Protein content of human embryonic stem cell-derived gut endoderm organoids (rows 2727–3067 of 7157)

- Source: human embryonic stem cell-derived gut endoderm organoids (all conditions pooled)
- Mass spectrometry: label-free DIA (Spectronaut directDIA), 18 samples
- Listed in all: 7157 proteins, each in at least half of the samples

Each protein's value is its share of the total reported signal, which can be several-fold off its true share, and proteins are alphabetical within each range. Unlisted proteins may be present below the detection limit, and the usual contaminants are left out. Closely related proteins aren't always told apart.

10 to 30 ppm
- AAMP
- ABCB7
- ABHD16A
- ABI2
- ACAT1
- ADAM17
- ADGRL2
- ADO
- AHDC1
- AKAP9
- ALAD
- ALDH9A1
- ANKHD1
- APP
- ARAP1
- ARHGEF18
- ARL1
- ARL8B
- ARMC1
- ASCC3
- ATP6V0A1
- BCAT1
- BCAT2
- BCKDHA
- BEND3
- BID
- BRAP
- BRD2
- BRMS1
- BRPF1
- C19orf25
- C1D
- C8orf33
- CACNA2D2
- CASC3
- CBX8
- CCDC25
- CCDC59
- CCDC90B
- CCKBR
- CD151
- CDC23
- CHTF18
- CIT
- CLASP2
- CMAS
- CNOT10
- CNOT3
- COCH
- COMMD10
- COMMD8
- CORO7
- CSRP2
- CTTNBP2NL
- CWC27
- DARS2
- DBT
- DCP1A
- DDAH1
- DDX10
- DENND10
- DHX29
- DHX38
- DICER1
- DIDO1
- DNAJA3
- DNAJC19
- DNAJC3
- DNPEP
- DOCK1
- DSC2
- DUSP12
- EARS2
- EIF1AD
- ELP3
- EMC2
- ENSG00000262304
- ENSG00000282278
- ENSG00000286268
- EP400
- EPM2AIP1
- EPS8L2
- ERC1
- ERGIC3
- ERVK-5
- ETNPPL
- EXOC5
- EXOSC3
- FADS1
- FGD6
- FHOD1
- FIP1L1
- FMR1
- FUCA1
- FUT8
- GBA1
- GCHFR
- GDI1
- GGA2
- GLA
- GLE1
- GOLGA3
- GOLPH3
- GOPC
- GPATCH8
- GPSM1
- GPT2
- GPX7
- GRB10
- GSTT1
- GTF2E1
- GTF2F1
- GTF3C2
- HACD2
- HAUS1
- HDAC6
- HELZ
- HMGN1
- HOMER1
- HSDL2
- HSPBP1
- IDH3A
- IDI1
- INTS11
- INTS6
- IQGAP3
- KIF15
- KIF22
- KYAT3
- LAMTOR4
- LIMA1
- LLPH
- LRATD2
- LRRC41
- M6PR
- MAGED4
- MAGI1
- MAPK3
- MCAT
- MCCC1
- MCTS1
- MEAK7
- MED10
- MED15
- MED18
- MED23
- MEN1
- MIA2
- MIA3
- MIOS
- MLH1
- MMGT1
- MMTAG2
- MORF4L2
- MPDZ
- MPHOSPH10
- MRPL1
- MRPL28
- MRPL44
- MRPL49
- MRPL9
- MRPS2
- MRPS30
- MSX2
- MTA3
- MTARC1
- MTMR2
- NAF1
- NAPG
- NBAS
- NCAPG
- NCOR1
- NDRG3
- NDUFA5
- NDUFA7
- NDUFAF2
- NDUFB10
- NDUFB6
- NDUFB7
- NEK7
- NFAT5
- NFXL1
- NHP2
- NIBAN2
- NOTCH3
- NPM3
- NSA2
- NUBP2
- NUP35
- OGDH
- OSBPL9
- P3H1
- P3H2
- PACS1
- PAMR1
- PARG
- PAXBP1
- PC
- PCK2
- PDPR
- PDXK
- PFDN4
- PFDN5
- PHF2
- PHKG2
- PHRF1
- PIH1D1
- PKN2
- PKP3
- PLEKHA6
- PLOD2
- POLI
- POLR1D
- POLR2D
- PPIL4
- PPM1A
- PPP1R14B
- PPP1R21
- PQBP1
- PRAF2
- PREB
- PREPL
- PRKAA1
- PRKAB1
- PRKD2
- PRR12
- PRSS8
- PTPN6
- PWP2
- PWWP2A
- PYCR2
- PYGL
- RAB35
- RABL6
- RANGRF
- RAP2B
- RBM22
- RBP1
- RCOR2
- RDH14
- RFC1
- RFK
- RMDN3
- RNF181
- RNMT
- ROBO1
- ROR2
- RRAGA
- SAMHD1
- SCAF4
- SCAP
- SCARB2
- SDF2
- SECISBP2
- SEH1L
- SERPING1
- SKI
- SKIC2
- SLC25A4
- SLC35B2
- SLCO2A1
- SMG8
- SMN1
- SNAP29
- SNRNP27
- SPG7
- SPOUT1
- SPTBN2
- SQSTM1
- SRCAP
- SREK1
- SRFBP1
- SS18
- STAM
- STAT2
- STEAP3
- STIM1
- STXBP2
- STXBP3
- STXBP4
- SUDS3
- SUGP1
- SURF6
- SYF2
- TARBP2
- TASOR
- TBC1D17
- TBL2
- TCAF1
- TCEAL4
- TCF3
- TGOLN2
- THADA
- THOC7
- THY1
- TIMELESS
- TLE1
- TMEM63A
- TMX4
- TOE1
- TP53I3
- TPX2
- TRAPPC11
- TRAPPC3
- TRIM26
- TTC9C
- UAP1
- UBE2L6
- UBE2R2
- UBE2T
- UBE3C
- UBE4A
- UBQLN4
- UNG
- UQCC1
- USP24
- UTP14A
- UTRN
- VMA12
- VPS11
- VPS16
- VPS4B
- VTI1B
- WDFY1
- WDR74
- WDR75
- WLS
- WTAP
- XPNPEP1
- XPOT
- XXYLT1
- YJU2
- YTHDC2
- ZBTB10
- ZC3H7A
- ZCCHC8
- ZFYVE19
- ZMPSTE24
- ZMYM2
- ZNF24
- ZNF292